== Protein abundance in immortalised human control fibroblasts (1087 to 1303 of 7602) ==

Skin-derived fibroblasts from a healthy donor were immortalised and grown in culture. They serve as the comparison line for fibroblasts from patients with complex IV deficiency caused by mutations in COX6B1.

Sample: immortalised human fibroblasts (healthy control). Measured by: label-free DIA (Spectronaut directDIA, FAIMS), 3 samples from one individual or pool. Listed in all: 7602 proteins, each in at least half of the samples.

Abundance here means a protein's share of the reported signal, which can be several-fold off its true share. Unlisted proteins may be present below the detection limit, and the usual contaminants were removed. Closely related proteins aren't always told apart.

1087. SFXN3 [0.014%]
1088. NDUFB11 [0.014%]
1089. ABCF1 [0.014%]
1090. SAP18 [0.014%]
1091. SMARCA4 [0.014%]
1092. MTCH1 [0.014%]
1093. CTSL [0.014%]
1094. SLC7A1 [0.014%]
1095. ERBIN [0.014%]
1096. SF3A2 [0.014%]
1097. PRPF3 [0.014%]
1098. TFG [0.014%]
1099. KPNA4 [0.014%]
1100. NDUFA13 [0.014%]
1101. CDKN2A [0.014%]
1102. MTA2 [0.014%]
1103. TIAL1 [0.014%]
1104. RAB23 [0.014%]
1105. PRPF6 [0.014%]
1106. GSPT1 [0.014%]
1107. AAAS [0.014%]
1108. DHX8 [0.014%]
1109. PHF5A [0.014%]
1110. RRM1 [0.014%]
1111. NCBP1 [0.014%]
1112. NOLC1 [0.014%]
1113. SEC23A [0.014%]
1114. RCC2 [0.014%]
1115. MRPL58 [0.014%]
1116. RFC4 [0.014%]
1117. RTN3 [0.014%]
1118. IMP3 [0.014%]
1119. LMO7 [0.014%]
1120. FLOT2 [0.014%]
1121. TP53 [0.014%]
1122. POFUT1 [0.014%]
1123. CTBP2 [0.014%]
1124. TOR1AIP2 [0.014%]
1125. RDH11 [0.014%]
1126. TM9SF4 [0.013%]
1127. NNT [0.013%]
1128. SRP14 [0.013%]
1129. FXR1 [0.013%]
1130. MRPL45 [0.013%]
1131. DDX47 [0.013%]
1132. YES1 [0.013%]
1133. NUP107 [0.013%]
1134. SDF2L1 [0.013%]
1135. UBTF [0.013%]
1136. NEXN [0.013%]
1137. TSN [0.013%]
1138. RHOG [0.013%]
1139. CD46 [0.013%]
1140. NUDT21 [0.013%]
1141. SLC25A10 [0.013%]
1142. SAMM50 [0.013%]
1143. KLC1 [0.013%]
1144. AGPS [0.013%]
1145. RCN2 [0.013%]
1146. ADGRE5 [0.013%]
1147. MRPS23 [0.013%]
1148. TWF1 [0.013%]
1149. RHOT2 [0.013%]
1150. KPNA6 [0.013%]
1151. PSMC6 [0.013%]
1152. QKI [0.013%]
1153. EEF1E1 [0.013%]
1154. SLC7A5 [0.013%]
1155. NES [0.013%]
1156. SYNE1 [0.013%]
1157. DDAH1 [0.013%]
1158. RAB35 [0.013%]
1159. EIF2AK2 [0.013%]
1160. SUMF2 [0.013%]
1161. FAM3C [0.013%]
1162. UBR4 [0.013%]
1163. SRSF11 [0.013%]
1164. IK [0.013%]
1165. RND3 [0.013%]
1166. H1-2 [0.013%]
1167. HEXA [0.013%]
1168. FLII [0.013%]
1169. DAZAP1 [0.013%]
1170. ACAD9 [0.013%]
1171. MARS1 [0.013%]
1172. USP39 [0.013%]
1173. UGP2 [0.013%]
1174. AP2A2 [0.013%]
1175. NFU1 [0.013%]
1176. EDF1 [0.013%]
1177. TSFM [0.013%]
1178. MAGT1 [0.013%]
1179. DHX30 [0.013%]
1180. PRPS1 [0.013%]
1181. MAN2A1 [0.012%]
1182. ATP6V1B2 [0.012%]
1183. FKBP4 [0.012%]
1184. TMEM165 [0.012%]
1185. MRPS7 [0.012%]
1186. NUTF2 [0.012%]
1187. FDFT1 [0.012%]
1188. FUNDC2 [0.012%]
1189. TMED4 [0.012%]
1190. FAHD1 [0.012%]
1191. NEDD8 [0.012%]
1192. SH3BGRL3 [0.012%]
1193. NDUFB1 [0.012%]
1194. MMP14 [0.012%]
1195. NPEPPS [0.012%]
1196. SNW1 [0.012%]
1197. DDX46 [0.012%]
1198. LARS1 [0.012%]
1199. MAPK1 [0.012%]
1200. PLD3 [0.012%]
1201. EEA1 [0.012%]
1202. ABCD3 [0.012%]
1203. TCERG1 [0.012%]
1204. MRPL13 [0.012%]
1205. OLA1 [0.012%]
1206. ARPC5L [0.012%]
1207. SUCLG1 [0.012%]
1208. ITGAV [0.012%]
1209. PEA15 [0.012%]
1210. BYSL [0.012%]
1211. HMOX2 [0.012%]
1212. DDX42 [0.012%]
1213. UTRN [0.012%]
1214. WDR18 [0.012%]
1215. MRPL19 [0.012%]
1216. OAS3 [0.012%]
1217. GRHPR [0.012%]
1218. NUP133 [0.012%]
1219. HCCS [0.012%]
1220. DARS2 [0.012%]
1221. VAPB [0.012%]
1222. TIMM44 [0.012%]
1223. LOX [0.012%]
1224. ARPC1A [0.012%]
1225. ATP6V0D1 [0.012%]
1226. SMC2 [0.012%]
1227. HPRT1 [0.012%]
1228. PTGES2 [0.012%]
1229. MRPL22 [0.012%]
1230. ZNF326 [0.012%]
1231. PDCD11 [0.012%]
1232. SLC25A13 [0.012%]
1233. VARS1 [0.012%]
1234. SEC63 [0.012%]
1235. PSMD6 [0.012%]
1236. RPA1 [0.012%]
1237. CD109 [0.012%]
1238. GSTK1 [0.012%]
1239. HEATR1 [0.012%]
1240. YARS1 [0.012%]
1241. GARS1 [0.012%]
1242. CD99 [0.012%]
1243. PDLIM5 [0.012%]
1244. AARS1 [0.012%]
1245. ADPGK [0.012%]
1246. PROCR [0.012%]
1247. GFPT1 [0.012%]
1248. MRPL49 [0.012%]
1249. MRPS28 [0.012%]
1250. RFC3 [0.012%]
1251. RHEB [0.012%]
1252. ANXA11 [0.012%]
1253. SMARCC1 [0.012%]
1254. SEC62 [0.012%]
1255. UFL1 [0.012%]
1256. MRPS18B [0.012%]
1257. NOP16 [0.012%]
1258. NARS1 [0.012%]
1259. MRPL47 [0.012%]
1260. SUN2 [0.012%]
1261. MRPL17 [0.012%]
1262. FKBP8 [0.012%]
1263. RFC2 [0.012%]
1264. NPM3 [0.012%]
1265. PCK2 [0.012%]
1266. EMG1 [0.012%]
1267. ABCE1 [0.012%]
1268. AP1M1 [0.012%]
1269. PLSCR1 [0.011%]
1270. RP2 [0.011%]
1271. PDCD5 [0.011%]
1272. P3H3 [0.011%]
1273. GREM1 [0.011%]
1274. PODXL [0.011%]
1275. GNA13 [0.011%]
1276. POLDIP2 [0.011%]
1277. ENY2 [0.011%]
1278. AQR [0.011%]
1279. YBX3 [0.011%]
1280. NUP88 [0.011%]
1281. CSRP1 [0.011%]
1282. EXOSC6 [0.011%]
1283. PPP1R12A [0.011%]
1284. GPS1 [0.011%]
1285. PDLIM4 [0.011%]
1286. COPZ1 [0.011%]
1287. ETHE1 [0.011%]
1288. THBS1 [0.011%]
1289. EMC2 [0.011%]
1290. MAP1B [0.011%]
1291. SEH1L [0.011%]
1292. DAP3 [0.011%]
1293. ARL1 [0.011%]
1294. TAPBP [0.011%]
1295. AP1G1 [0.011%]
1296. REXO2 [0.011%]
1297. MRPL37 [0.011%]
1298. FADS2 [0.011%]
1299. MRPL3 [0.011%]
1300. RGPD8 [0.011%]
1301. TJP1 [0.011%]
1302. CWC15 [0.011%]
1303. AP1B1 [0.011%]